Protein arginine N-methyltransferase (PF3D7_1361000), Plasmodium falciparum

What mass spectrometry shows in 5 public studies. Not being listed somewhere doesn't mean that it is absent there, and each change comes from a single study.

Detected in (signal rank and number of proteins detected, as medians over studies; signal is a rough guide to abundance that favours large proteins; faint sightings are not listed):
stage V gametocytes — no. 710 of 2300 (1 study)
cultured cells — no. 1200 of 3800 (2 studies, 950 to 1500)
asexual blood stage (Plasmodium falciparum with Homo sapiens) — no. 2100 of 5900 (1 study)
gametocytes — no. 2000 of 4300 (1 study)

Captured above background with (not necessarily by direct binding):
anti-HA pull-downs from nuclear extract of mixed-stage asexual Plasmodium falciparum 3D7 parasites | BDP2-HA pull-down vs control beads | 4.1-fold (n=4)